Valyl-leucine

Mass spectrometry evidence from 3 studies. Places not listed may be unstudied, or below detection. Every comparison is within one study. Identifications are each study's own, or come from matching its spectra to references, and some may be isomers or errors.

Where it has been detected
- mother bulb (Corydalis yanhusuo): 1 study
- son bulb (Corydalis yanhusuo): 1 study
- fruit (Eriobotrya japonica): 1 study
- blood serum (Homo sapiens): 1 study

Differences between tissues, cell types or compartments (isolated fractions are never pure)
- son bulb vs mother bulb, maturity period — Corydalis yanhusuo — 1.8-fold higher (n=3)